# Protein-glutamine gamma-glutamyltransferase 2 (JEQ12_004629), Ovis aries [A0A6P7ERW1]

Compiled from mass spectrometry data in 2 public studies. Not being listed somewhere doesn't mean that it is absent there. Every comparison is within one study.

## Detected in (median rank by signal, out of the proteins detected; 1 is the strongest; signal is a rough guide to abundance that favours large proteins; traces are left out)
• liver — no. 220 of 4800 (1 study)

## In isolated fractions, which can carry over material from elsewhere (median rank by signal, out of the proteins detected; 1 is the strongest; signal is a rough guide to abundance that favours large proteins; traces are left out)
• amniotic epithelial cells, microvesicle-depleted culture medium — no. 220 of 2100 (1 study)
• amniotic epithelial cells, culture medium — no. 630 of 2400 (1 study)